Homo sapiens G-protein coupled receptor 84 (GPR84)

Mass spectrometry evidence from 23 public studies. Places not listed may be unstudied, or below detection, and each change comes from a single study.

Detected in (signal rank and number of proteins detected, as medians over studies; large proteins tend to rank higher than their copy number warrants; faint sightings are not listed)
• neutrophils	#1500 of 4100 (2 studies, 950 to 2000)
• blood neutrophils	#1900 of 3800 (9 studies, middle half 1300 to 2000)
• monocyte-derived macrophages	#2300 of 5000 (2 studies, 1100 to 3500)
• iPSC-derived microglia	#3700 of 6500 (3 studies, 1800 to 4200)
• microglia	#4400 of 7200 (1 study)
• iPSC-derived macrophages	#4400 of 7200 (2 studies, 2700 to 6100)

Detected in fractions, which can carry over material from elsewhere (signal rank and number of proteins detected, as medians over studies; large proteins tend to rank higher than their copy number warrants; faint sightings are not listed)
• monocytes, cell surface	#110 of 500 (1 study)

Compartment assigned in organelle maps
• plasma membrane	THP-1 cells

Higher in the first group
• human acute myeloid leukaemia cells; TGS1 knockdown vs control shRNA: quantified only in TGS1 knockdown (n=3)
• human iPSC-derived macrophages (KOLF2 line) differentiated in culture; LPS (24 h) vs unstimulated: 1.8x (n=3)
• human iPSC-derived microglia-like cells; 1000 nM PTN vs untreated: 1.5x (n=4)
• cell surface-enriched proteins from primary human pan-monocytes cultured overnight; IFNα2a vs untreated: 1.8x (n=2)
• human SEM B-cell acute lymphoblastic leukemia cells carrying an auxin-inducible degron on CTCF; CTCF degradation by IAA (48 h) vs untreated: 1.9x (n=3)